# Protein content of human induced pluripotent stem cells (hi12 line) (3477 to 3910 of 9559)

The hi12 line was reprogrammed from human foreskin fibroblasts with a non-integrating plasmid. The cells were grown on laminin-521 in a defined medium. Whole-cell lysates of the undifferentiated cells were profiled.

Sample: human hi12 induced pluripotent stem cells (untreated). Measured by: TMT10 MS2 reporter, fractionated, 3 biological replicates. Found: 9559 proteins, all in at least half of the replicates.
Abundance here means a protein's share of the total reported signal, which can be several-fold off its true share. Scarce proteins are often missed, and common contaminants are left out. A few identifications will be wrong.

gene,share (ppm)
PLEKHG3,76
LAMP1,76
CTH,76
RAC1,76
CHID1,76
UNC119B,76
TRAPPC3,76
GNAO1,76
APLP2,76
LIMK2,76
CCN2,76
MAT1A,76
LGALS3BP,76
GALK1,76
MARCKSL1,76
CXXC1,76
SASH1,76
POGLUT1,76
HAUS5,76
TOMM5,76
SF3B6,76
CNOT7,76
GNG5,76
CEP290,76
CALB1,76
MME,76
ERCC3,76
TIMM21,75
CKAP2L,75
TRUB1,75
GET3,75
SRPK2,75
RRM2B,75
HMG20A,75
UBE2L3/UBE2L5,75
DHRS4,75
TIMMDC1,75
DHX35,75
MYDGF,75
CDH2,75
CHLSN,75
ACP1,75
TAF4,75
NUMBL,75
HPF1,75
ARF5,75
CNOT4,75
DLGAP4,75
SLC38A1,75
INTS8,75
NFKB2,75
SUMF2,75
DCUN1D1,75
L1CAM,75
MCU,75
NLGN4Y,75
CA2,75
VPS36,75
PLCD1,75
LANCL1,75
CCS,74
LRP2,74
POLE2,74
EPN1,74
NACA,74
RCHY1,74
UCHL3,74
CWC25,74
ICE1,74
NAF1,74
PKD2,74
TACO1,74
EIPR1,74
RLF,74
ATP6V1D,74
GEMIN2,74
LGALS1,74
KCTD3,74
RGPD5,74
GUSB,74
GNE,74
ACAP1,74
SLC44A1,74
COPS7B,74
H2AC18/H2AC14/H2AC12/…,74
TXNL4A,74
SUCLG1,74
ALS2,74
CHMP1B,74
RPUSD4,74
TGOLN2,74
ABLIM1,73
CDC42BPA,73
SLAIN2,73
BRAT1,73
ARL14EP,73
PRR12,73
IFT27,73
HAUS8,73
AP1G2,73
PCYT1B,73
RAB39A,73
EOGT,73
SEC24B,73
TYW5,73
KATNB1,73
PTPN14,73
GBA1,73
CDK7,73
PGLS,73
SLC7A3,73
XIAP,73
ALDH1A1,73
ADO,73
GRB10,73
UTP3,73
COG5,73
GGCX,73
UBN2,73
PITHD1,73
SREK1,73
GOLPH3,73
MOSPD2,73
SNF8,73
KAT6B,73
OXA1L,73
COL3A1,73
QTRT2,73
CDCP1,73
RIDA,73
DOCK6,73
ABHD12,73
TRIR,73
HAUS4,72
ACSF3,72
SPRYD4,72
MRPS34,72
NDUFA2,72
SNCA,72
SPOUT1,72
ERAL1,72
SYNJ2BP-COX16,72
DMAC2,72
PRRC1,72
ELOB,72
TSC1,72
RSBN1L,72
FAM136A,72
SMAD2,72
SLC30A9,72
EXOSC2,72
ARPIN,72
WRNIP1,72
RNGTT,72
RIGI,72
INTS12,72
MED18,72
RIMOC1,72
BUD31,72
HAGH,72
ESRP2,72
NRP2,72
ZNF384,72
MED12,72
CCDC134,72
PDCD6,72
ATR,72
UBA5,72
PPIE,71
NECAP1,71
URI1,71
PPM1H,71
ATRN,71
AVEN,71
DNAJB11,71
LACTB,71
SNTB2,71
HAUS3,71
CHMP7,71
FBXL18,71
LDLR,71
TRAPPC12,71
DYNLL2,71
TTC19,71
PDPK1/PDPK2P,71
BAG3,71
P4HA2,71
DGKZ,71
GGA1,71
ZCCHC9,71
PCGF2,71
SPG11,71
EIF2AK3,71
NDRG3,71
PIPOX,71
SNX12,71
GLUL,70
IFT81,70
ATG7,70
AKR7A2,70
ACTR10,70
SNAP29,70
MAPK14,70
NDUFB5,70
SSH3,70
ADPRS,70
IMP4,70
STEEP1,70
SPTY2D1,70
DCTN6,70
UCKL1,70
SCCPDH,70
EXOSC4,70
PTPRK,70
NDUFA7,70
RRAGA/RRAGB,70
PATZ1,70
EPHA2,70
STRN4,70
RBM45,70
GPATCH1,70
SNAPC4,70
PPP1R12C,70
MELK,70
FAM76A,70
GCLM,70
ARL2,70
TDP2,70
PARP2,70
EMSY,70
USP16,70
PITPNC1,69
IKBIP,69
TIMM9,69
TPM4,69
TAF5,69
COQ8B,69
SLC39A14,69
TM9SF1,69
DPCD,69
CLDN6,69
CRBN,69
CNPY3,69
EEF1A2,69
SSR4,69
PSMG1,69
NSUN4,69
PDE12,69
PHACTR4,69
NDRG2,69
LRRC42,69
OCLN,69
SPIN1,69
TLK1,69
ASAH1,69
MAPKAPK3,69
WDR77,69
SEC22B,69
UBE2E3,69
CARNMT1,69
DPH6,69
WDR6,69
EIF6,69
FUCA2,69
DNAAF2,69
SAP130,69
ATPAF1,69
MSI1,68
MED23,68
YTHDF1,68
CHM,68
TBC1D1,68
COX6C,68
MGST1,68
EFHD2,68
HINT2,68
ZNF93,68
CTBP1,68
STXBP4,68
MOB1A,68
PUS7L,68
GINS3,68
CEP55,68
LTBP1,68
NDUFS4,68
HEATR6,68
RRP7A,68
NME3,68
TCAF1,68
RUFY3,68
GIT2,68
IMPA2,68
PPP1CB,68
GNS,68
MRPL13,68
ZNF649,68
LZIC,68
MRC2,68
PLXNB1,68
P3H3,68
SMPDL3B,68
CADPS,68
UBE2C,68
NSD3,68
INO80,68
MARK3,68
HARS2,68
PDCL,68
ELMOD2,68
UBL5,68
MTMR6,68
EPG5,68
PTER,68
EPS8,67
NT5DC3,67
CCDC93,67
FECH,67
BNIP1,67
CYP20A1,67
CAP2,67
RERE,67
ZNF423,67
AVL9,67
C19orf53,67
ZNF330,67
ARMC10,67
DPYSL4,67
MAP1A,67
EXOSC1,67
RIC8B,67
OPTN,67
SFRP2,67
KAT8,67
IDO1,67
PLD3,67
ZNF24,67
OCIAD1,67
YBX3,67
KDM5A,67
POLR1D,67
ATP6AP2,67
CHUK,67
LSM6,67
ITPA,67
CEP97,67
CLP1,67
VPS35L,66
ATG5,66
CEP170B,66
TRNAU1AP,66
RBPMS,66
PINX1,66
CDC34,66
SMTN,66
GUK1,66
LZTFL1,66
LRRC41,66
PIAS4,66
INTS10,66
CD55,66
STX12,66
WARS2,66
UBE2D3,66
PYCARD,66
MICOS10,66
FHL3,66
ZFAND3,66
ALG2,66
FBXO5,66
ARG2,66
CASC3,66
PUDP,66
DDX31,66
TSTD1,66
ZNF346,66
PTRH2,66
PRCP,66
NT5C3A,66
VPS51,66
CDK17,65
UBE2R2,65
RAB39B,65
ZNF668,65
ATP6V0A2,65
FGFR1,65
RPF1,65
SESTD1,65
STX4,65
NUDT16L1,65
CRACD,65
RBM7,65
WIPI2,65
RAB25,65
DRAP1,65
LRRC8A,65
NID2,65
MAPK3,65
TRIM4,65
PPP1R18,65
IGBP1,65
LIMK1,65
OSBPL11,65
NDUFB11,65
ACOT2/ACOT1,65
GIPC1,65
DNAJC1,65
TBC1D10B,65
GPRASP2,65
RPIA,65
HAUS7,65
GNA14,65
UBE2H,65
NEXN,65
RPE,65
ARHGAP4,64
RBM46,64
WWP2,64
SRCAP,64
DNTTIP1,64
SLC25A29,64
PLD2,64
BCAT2,64
AFG2B,64
SELENOH,64
BCL2L13,64
LANCL2,64
EML1,64
PIP4K2A,64
FLVCR1,64
DIPK2A,64
PLIN2,64
RIPK2,64
KIF18A,64
TOLLIP,64